== Drosophila melanogaster Dmel\CG10680, RH02620p ==

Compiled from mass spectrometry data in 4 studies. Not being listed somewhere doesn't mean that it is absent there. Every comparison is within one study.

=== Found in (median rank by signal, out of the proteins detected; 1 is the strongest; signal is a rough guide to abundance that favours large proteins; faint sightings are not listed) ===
- head; no. 2700 of 5800 (2 studies, 2500 to 2900)
- testis; no. 3500 of 5700 (1 study)

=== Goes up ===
- indirect flight muscles of adult Drosophila melanogaster | salm knockdown vs wild type | 2.2x (n=2)